Metabolites identified in herbarium specimens of Solanum asperum

Dried herbarium specimens of the nightshade Solanum asperum, kept in a Brazilian university collection, were extracted and analysed by LC-MS/MS. Compounds were assigned by library matching of fragment spectra. Because the specimens are preserved, pressed material, some original metabolites may have degraded or been transformed.

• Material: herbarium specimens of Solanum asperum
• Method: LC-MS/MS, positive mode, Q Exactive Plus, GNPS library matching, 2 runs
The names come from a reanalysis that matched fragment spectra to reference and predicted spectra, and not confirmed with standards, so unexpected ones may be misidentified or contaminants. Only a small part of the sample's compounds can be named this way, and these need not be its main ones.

• Loliolide  found in 2 of 2 runs
• N-Acetylphenylalanine  found in 2 of 2 runs
• Tetrahydroharman-3-carboxylic acid  found in 2 of 2 runs
• 3,4,5-Trimethoxycinnamic acid  found in 1 of 2 runs
• Arginine  found in 1 of 2 runs
• Coniferyl aldehyde  found in 1 of 2 runs
• cyclo(Tyr-Pro)  found in 1 of 2 runs
• Feruloylputrescine  found in 1 of 2 runs
• Tyrosine  found in 1 of 2 runs

Phenylpropanoids such as coniferyl aldehyde, feruloylputrescine and trimethoxycinnamic acid appear alongside amino acids and the carotenoid-derived lactone loliolide. The cyclic dipeptide cyclo(Tyr-Pro) is commonly made by microbes, so it could come from microbial growth on the dried specimen rather than the plant.